LOC100501536, Heat shock 70 kDa protein in Zea mays

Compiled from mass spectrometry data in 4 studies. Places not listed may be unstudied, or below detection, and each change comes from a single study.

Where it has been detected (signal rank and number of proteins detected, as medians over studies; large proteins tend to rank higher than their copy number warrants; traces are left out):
* embryo [no. 83 of 1700 (1 study)]
* callus [no. 170 of 1400 (1 study)]
* leaf [no. 260 of 1500 (1 study)]
* root [no. 330 of 1000 (3 studies, 13 to 580)]

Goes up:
* PEG osmotic stress vs control in tolerant line — leaves of popcorn maize seedlings of the osmotic-tolerant inbred line 1824-2 — 1.6× (n=3)
* PEG osmotic stress vs control in sensitive line — leaves of popcorn maize seedlings of the osmotic-sensitive inbred line 1877-3 — 2.4× (n=3)

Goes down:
* callus induced from mature embryo (one month) vs mature embryo — callus induced in culture from mature zygotic embryos of maize Tuxpeño VS-535 vs mature zygotic embryos of maize Tuxpeño VS-535 — 1.5× (n=3)